Title: 8030462N17Rik (RIKEN cDNA 8030462N17 gene), Mus musculus

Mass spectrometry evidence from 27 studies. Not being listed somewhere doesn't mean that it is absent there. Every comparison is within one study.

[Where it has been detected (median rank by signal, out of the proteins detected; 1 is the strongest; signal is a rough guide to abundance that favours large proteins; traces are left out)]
* mast cells; #1900 of 6600 (1 study)
* midbrain; #2000 of 5100 (1 study)
* reticulocytes; #1500 of 2500 (1 study)
* pluripotent stem cells; #3100 of 7000 (1 study)
* Hepa 1-6 cells; #2500 of 4500 (1 study)
* embryonic stem cells; #3400 of 5800 (2 studies, 2200 to 4500)
* neural progenitor cells; #3600 of 6300 (1 study)
* hippocampus; #4600 of 8400 (1 study)
* CD8+ T cells; #4600 of 7500 (2 studies, 4500 to 4700)
* B cells; #4600 of 7500 (1 study)
* bone marrow inflammatory monocytes; #4400 of 6700 (1 study)
* NIH-3T3 cells; #4500 of 6800 (1 study)
* IMG microglial cells; #4900 of 7800 (2 studies, 4100 to 5600)
* pancreatic cancer cells; #4700 of 7100 (1 study)
* ML-1 cells; #4700 of 7000 (1 study)
* thalamus; #5400 of 8800 (1 study)
* lung; #5700 of 9700 (1 study)
* somites; #5500 of 7800 (1 study)

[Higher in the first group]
* CD3/CD28 activation for 48 h vs non-stimulated, empty vector, in primary CD4+ T cells from mice transduced with an empty vector: 1.6× (n=4)
* CD3/CD28 stimulation for 48 h vs not stimulated, Foxk1 knockout, in CD8+ T cells from wild-type mice: 1.6× (n=4)
* LPS (24 h) vs untreated, in Kdm5b knockout cells, in immortalized adult-derived mouse microglial (IMG) cells: 1.6× (n=3)

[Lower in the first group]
* IgE, IL-4 and IL-33 vs untreated, in cultured primary mouse mast cells: 1.7× (n=4)

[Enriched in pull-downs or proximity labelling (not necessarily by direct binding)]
* FLAG-C18ORF25 pull-down vs FLAG-GFP alone, basal state, in anti-FLAG pull-downs from mouse C2C12 myotubes expressing FLAG-C18ORF25 vs anti-FLAG pull-downs from mouse C2C12 myotubes expressing FLAG-GFP: 310× (n=4)

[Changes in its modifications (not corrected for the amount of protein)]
* S143 phosphorylation (Q0VAW6): JAK2 V617F vs wild-type JAK2, both untreated, in mouse Ba/F3 pro-B cells expressing JAK2: quantified only in V617F untreated (n=4)
* S143 phosphorylation (Q0VAW6): 32 °C vs 37 °C, both in 350 mOsm/l medium, in quiescent primary lung fibroblasts from mice, grown to confluence in culture: 3.9× lower (n=2)
* S145 phosphorylation (Q0VAW6): insulin stimulation vs no insulin, both untreated, in 3T3-L1 adipocytes differentiated in culture from fibroblasts: 5.8× higher (n=4)
* S145 phosphorylation (Q0VAW6): ruxolitinib and EPO vs EPO alone, wild-type JAK2, in mouse Ba/F3 pro-B cells expressing JAK2: 3.5× lower (n=4)
* S145 phosphorylation (Q0VAW6): Dp1Tyb (three Dyrk1a copies) vs Dp1Tyb with Dyrk1a reduced to two copies, in embryonic hearts of E13.5 mice: 1.3× lower (n=5)
* S145 phosphorylation (Q0VAW6): 32 °C vs 37 °C, both in 350 mOsm/l medium, in quiescent primary lung fibroblasts from mice, grown to confluence in culture: 2.7× lower (n=2)
* S147 phosphorylation (Q0VAW6): 32 °C vs 37 °C, both in 350 mOsm/l medium, in quiescent primary lung fibroblasts from mice, grown to confluence in culture: 2.9× lower (n=2)
* S66 phosphorylation (Q0VAW6): insulin stimulation vs no insulin, both untreated, in 3T3-L1 adipocytes differentiated in culture from fibroblasts: 2.2× higher (n=4)
* S67 phosphorylation (Q0VAW6): BCNU and auranofin (2 h) vs untreated, both without insulin, in 3T3-L1 adipocytes differentiated in culture from fibroblasts: 14× higher (n=4)
* S69 phosphorylation (Q0VAW6): insulin stimulation vs no insulin, both untreated, in 3T3-L1 adipocytes differentiated in culture from fibroblasts: 2.2× higher (n=4)
* S69 phosphorylation (Q0VAW6): JAK2 V617F vs wild-type JAK2, both untreated, in mouse Ba/F3 pro-B cells expressing JAK2: 1.5× higher (n=4)
* S69 phosphorylation (Q0VAW6): Ybx1 shRNA knockdown vs non-targeting shRNA, in mouse Ba/F3 pro-B cells expressing JAK2 V617F: 2.3× higher (n=4)
* T149 phosphorylation (Q0VAW6): 32 °C vs 37 °C, both in 350 mOsm/l medium, in quiescent primary lung fibroblasts from mice, grown to confluence in culture: 1.8× lower (n=2)